SNRNP48 (U11/U12 small nuclear ribonucleoprotein 48 kDa protein), Homo sapiens

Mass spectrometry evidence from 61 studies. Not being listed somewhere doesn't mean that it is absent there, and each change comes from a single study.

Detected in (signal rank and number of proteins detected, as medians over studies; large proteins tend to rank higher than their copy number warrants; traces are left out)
  MOLM-13 cells: no. 1200 of 3800 (1 study)
  endothelial colony forming cells: no. 2000 of 8300 (1 study)
  HL-60 cells: no. 2500 of 4500 (2 studies, 1500 to 3500)
  A375 cells: no. 3300 of 6800 (3 studies, 2900 to 6000)
  hESC-derived organoids: no. 3900 of 7200 (1 study)
  JJN-3 cells: no. 4300 of 8400 (1 study)
  NCI-H929 cells: no. 4500 of 8500 (1 study)
  T-ALL cells: no. 4200 of 7500 (1 study)
  NALM-6 cells: no. 4400 of 8100 (1 study)
  OCI-Ly1 cells: no. 4400 of 7900 (1 study)
  HEK293T cells: no. 4400 of 7600 (3 studies, 2500 to 4400)
  HepG2 cells: no. 4400 of 7500 (2 studies, 4100 to 4700)
  K562 cells: no. 4600 of 7700 (7 studies, 1600 to 5900)
  Jurkat cells: no. 4900 of 8400 (3 studies, 4500 to 6100)
  colon organoids: no. 4500 of 6800 (1 study)
  KBM-7 cells: no. 4800 of 7500 (1 study)
  trophectoderm-like cells: no. 5400 of 8600 (1 study)
  CD4+ T cells: no. 5100 of 7700 (1 study)
  Flp-In T-REx 293 cells: no. 5400 of 8300 (1 study)
  HAP1 cells: no. 5000 of 7200 (3 studies, 3600 to 5800)
  KYSE-270 cells: no. 5500 of 8300 (1 study)
  embryoid bodies: no. 6000 of 9500 (1 study)
  U2OS cells: no. 5800 of 9000 (2 studies, 5300 to 6300)
  HEK293 cells: no. 5900 of 9000 (4 studies, 3900 to 7600)
  SW1463 cells: no. 5700 of 8600 (1 study)
  HEK293 Flp-In cells: no. 5700 of 8400 (1 study)
  mobilized peripheral blood CD34+ cells: no. 5700 of 8300 (1 study)
  induced pluripotent stem cells: no. 6200 of 9600 (1 study)
  HCT116 cells: no. 6100 of 9000 (3 studies, 4200 to 6700)
  Huh7 cells: no. 6400 of 9800 (3 studies, 3000 to 7500)
  iPSC-derived cardiomyocytes: no. 6800 of 11000 (1 study)
  lymphoma cell lines: no. 6300 of 9100 (1 study)
  colorectal tumor: no. 6800 of 10000 (1 study)
  1321N1 cells: no. 7100 of 11000 (1 study)
  MDA-MB-468 cells: no. 7200 of 11000 (1 study)
  LS180 cells: no. 7400 of 11000 (1 study)

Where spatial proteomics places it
  nucleus: NCI-H1568 cells, NCI-H1975 cells, NCI-H2009 cells, NCI-H727 cells, Flp-In 293 cells

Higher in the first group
  heat shock followed by recovery vs control [crude chromatin fraction of human HEK293 cells]: 1.7× (n=3)
  chronic heat stress 39 °C for 1 day vs 37 °C, Hsp90α knockout [human HEK293T cells]: 1.6× (n=3)
  chronic heat stress 39 °C for 1 day vs 37 °C, Hsp90β knockout [human HEK293T cells]: 1.6× (n=3)
  MG132 (from 2 h after infection) vs no MG132, in vaccinia virus infection at 12 h [human HFFF-TERT fibroblasts]: 1.5× (n=3)
  narciclasine (24 h) vs DMSO [human HMC3 microglial cells]: 1.7× (n=3)
  day 7 of differentiation vs day 0 iPSCs [human Ff-I01 iPSCs differentiated into hepatocyte-like cells in 2D culture]: 1.4× (n=3)
  large cell neuroendocrine carcinoma vs adenocarcinoma [early-stage non-small cell lung cancer tumours]: 1.3× (n=10)

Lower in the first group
  BRAF-inhibitor-resistant A375R vs parental A375, both DMSO-treated [BRAF-inhibitor-resistant human A375R melanoma cells selected with PLX4032 vs human A375 melanoma cells]: quantified only in A375 DMSO (n=4)
  YRDC knockdown vs control knockdown, both in high threonine medium [human GSC456 glioblastoma stem cells]: 1.5× (n=4)
  indisulam (24 h) vs DMSO [human HCT116 cells]: 1.7× (n=6)
  diclofenac vs DMSO vehicle [human HepG2 hepatoma cells]: 1.5× (n=3)
  Inflachromene (5 days) vs untreated [proliferative early-passage human IMR90 lung fibroblasts]: quantified only in untreated (n=3)
  DMAG-17 (3 days) vs untreated [proliferative early-passage human IMR90 lung fibroblasts]: 1.8× (n=3)
  imatinib-resistant ImR vs parental K562, both drug-free [human K562 chronic myeloid leukemia cells and their imatinib-resistant derivative ImR]: 1.6× (n=4)
  RMC-7977 (168 h) vs DMSO [human PANC-1 pancreatic cancer cells]: 1.8× (n=3)

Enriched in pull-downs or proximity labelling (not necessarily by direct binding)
  full-length RNPS1-TurboID vs NLS-TurboID control [streptavidin pull-downs of biotinylated proteins from human HEK293 Flp-In T-REx cells expressing FLAG-TurboID constructs]: quantified only in RNPS1 full-length (n=4)
  RNPS1 C-terminal deletion-TurboID vs NLS-TurboID control [streptavidin pull-downs of biotinylated proteins from human HEK293 Flp-In T-REx cells expressing FLAG-TurboID constructs]: quantified only in RNPS1 DelC (n=4)

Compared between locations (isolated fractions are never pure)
  nucleus vs cytosol, resting cells [Homo sapiens CD4+ T cells]: 3.1× higher (n=3)
  nuclear fraction vs cytoplasmic fraction [Homo sapiens HEK293F cells]: quantified only in nucleus input (n=4)